== Arabidopsis thaliana G6PD6 – Glucose-6-phosphate 1-dehydrogenase 6, cytoplasmic ==

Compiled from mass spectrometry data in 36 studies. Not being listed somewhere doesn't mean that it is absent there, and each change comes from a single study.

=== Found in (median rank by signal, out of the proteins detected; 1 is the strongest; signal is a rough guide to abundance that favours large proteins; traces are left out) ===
• dry seed [no. 790 of 2800 (1 study)]
• seed [no. 1100 of 4600 (2 studies, 880 to 1200)]
• root [no. 1300 of 5700 (6 studies, 930 to 1900)]
• cultured cells [no. 1400 of 5100 (2 studies, 1100 to 1600)]
• seedling [no. 1700 of 5000 (11 studies, middle half 1300 to 2100)]
• cell suspension culture [no. 2000 of 4800 (1 study)]
• leaf epidermis [no. 1900 of 3700 (1 study)]
• mature pollen [no. 2000 of 3700 (1 study)]
• whole plant [no. 2600 of 4800 (4 studies, 690 to 3900)]
• rosette [no. 2600 of 4000 (2 studies, 1500 to 3800)]

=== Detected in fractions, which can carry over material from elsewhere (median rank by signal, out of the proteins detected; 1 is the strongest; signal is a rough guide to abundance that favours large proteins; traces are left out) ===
• hypocotyl, cytosol [no. 820 of 2900 (1 study)]
• seed, polysomes [no. 1500 of 6400 (1 study)]
• seed, monosomes [no. 1600 of 5900 (1 study)]

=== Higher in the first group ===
• pNHP1 line vs wild type [leaves of 28-day-old Arabidopsis thaliana plants]: 1.7× (n=3)
• pNHP2 line vs wild type [leaves of 28-day-old Arabidopsis thaliana plants]: 1.6× (n=3)
• 48 h white light vs 0 h (etiolated) [whole seedlings of Arabidopsis thaliana Col-0 grown 3 days in the dark]: 3.1× (n=3)
• 72 h white light vs 0 h (etiolated) [whole seedlings of Arabidopsis thaliana Col-0 grown 3 days in the dark]: 2.6× (n=3)
• 96 h white light vs 0 h (etiolated) [whole seedlings of Arabidopsis thaliana Col-0 grown 3 days in the dark]: 2.1× (n=3)
• flg22 (16 h) vs untreated [10-day-old Arabidopsis thaliana Col-0 seedlings grown in liquid culture]: 1.6× (n=3)
• 150 mM NaCl for 2 days vs untreated, in Col-0 [seedlings of Arabidopsis thaliana Col-0]: 3× (n=3)
• nitrogen starvation vs control with nitrogen [Arabidopsis thaliana Col-0 plants]: 1.7× (n=4)
• nitrogen starvation vs control with nitrogen, in atg5 knockout [Arabidopsis thaliana plants]: 2× (n=4)
• nitrogen starvation vs control with nitrogen, in atg7 knockout [Arabidopsis thaliana plants]: 2.2× (n=4)
• nitrogen starvation vs control with nitrogen, in atg8 nine-gene mutant [Arabidopsis thaliana plants]: 2× (n=4)

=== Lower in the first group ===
• 48 h vs 26 h after imbibition [seeds of Arabidopsis thaliana Col-0]: 3.2× (n=3)
• imbibed (48 h) vs freshly harvested seeds, polysomal fraction [seeds of Arabidopsis thaliana accession Col-0]: 2.3× (n=3)

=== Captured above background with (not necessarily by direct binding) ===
• MKK2-TurboID pull-down vs TurboID alone [streptavidin-enriched biotinylated proteins from aerial parts of estradiol-induced transgenic Arabidopsis thaliana plants]: 12× (n=3)
• BIN2-YFP-TurboID vs YFP-YFP-TurboID proximity labeling [transgenic Arabidopsis thaliana seedlings expressing TurboID fusions, grown 16 days on 14N or 15N medium]: 3.6× (n=2)

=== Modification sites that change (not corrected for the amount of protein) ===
• S12 phosphorylation (Q9FJI5): phosphate vs phosphate-starved [Arabidopsis thaliana suspension cell cultures]: 18× higher (n=4)
• S12 phosphorylation (Q9FJI5): phosphite vs phosphate-starved [Arabidopsis thaliana suspension cell cultures]: 11× higher (n=3)
• S18 phosphorylation (Q9FJI5): phosphate vs phosphate-starved [Arabidopsis thaliana suspension cell cultures]: 17× higher (n=4)
• S18 phosphorylation (Q9FJI5): phosphite vs phosphate-starved [Arabidopsis thaliana suspension cell cultures]: 14× higher (n=3)
• T13 phosphorylation (Q9FJI5): phosphate vs phosphate-starved [Arabidopsis thaliana suspension cell cultures]: 14× higher (n=4)
• T13 phosphorylation (Q9FJI5): phosphite vs phosphate-starved [Arabidopsis thaliana suspension cell cultures]: 9.1× higher (n=3)